# rbsK, Ribokinase in Bacillus subtilis

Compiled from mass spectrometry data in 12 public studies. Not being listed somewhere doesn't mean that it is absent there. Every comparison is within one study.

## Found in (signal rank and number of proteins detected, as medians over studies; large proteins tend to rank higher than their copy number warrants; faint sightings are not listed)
- spores and germinating cells [no. 220 of 1500 (1 study)]
- cultured cells [no. 300 of 1700 (7 studies, 87 to 860)]
- spores [no. 300 of 1500 (2 studies, 250 to 340)]
- pellicle biofilm [no. 1700 of 2500 (1 study)]

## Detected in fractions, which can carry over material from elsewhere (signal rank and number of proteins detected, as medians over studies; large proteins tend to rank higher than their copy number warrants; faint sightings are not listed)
- cultured cells, soluble fraction [no. 65 of 1700 (1 study)]
- cultured cells, cytosol [no. 140 of 800 (1 study)]

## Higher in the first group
- rsbRA and rsbS stop codons with other stressosome component deletions vs wild type, untreated, in Bacillus subtilis PY79 cells with stop codons in rsbRA and rsbS and deletion of other stressosome components vs Bacillus subtilis PY79 wild-type cells: 2.1× (n=3)
- 60 min at 54 °C vs before heat shock, wild type, in Bacillus subtilis cultures grown in LB medium at 37 °C: 3.2× (n=3)
- 15 min at 54 °C vs before heat shock, ymcA deletion, in Bacillus subtilis cultures grown in LB medium at 37 °C: 2.6× (n=3)
- 30 min at 54 °C vs before heat shock, ymcA deletion, in Bacillus subtilis cultures grown in LB medium at 37 °C: 2.1× (n=3)
- 60 min at 54 °C vs before heat shock, ymcA deletion, in Bacillus subtilis cultures grown in LB medium at 37 °C: 2.4× (n=3)
- transition phase vs late exponential phase, wild type, in Bacillus subtilis 168 cells grown in LB: 2.5× (n=4)
- transition phase vs late exponential phase, ymcA deletion, in Bacillus subtilis 168 cells grown in LB: 2.3× (n=4)
- transition phase vs late exponential phase, (p)ppGpp0 mutant, in Bacillus subtilis 168 cells grown in LB: 2.2× (n=4)
- transition phase vs late exponential phase, (p)ppGpp0 ymcA double mutant, in Bacillus subtilis 168 cells grown in LB: 3.3× (n=4)
- ymcA deletion vs wild type, late exponential phase, in Bacillus subtilis 168 cells grown in LB: 2× (n=4)

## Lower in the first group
- 3% ethanol (60 min) vs untreated, in rsbRA/rsbS stop-codon strain, in Bacillus subtilis PY79 cells with stop codons in rsbRA and rsbS and deletion of other stressosome components: 1.8× (n=3)
- ymcA deletion vs (p)ppGpp0 parent, late exponential phase, in Bacillus subtilis 168 cells grown in LB: 1.6× (n=4)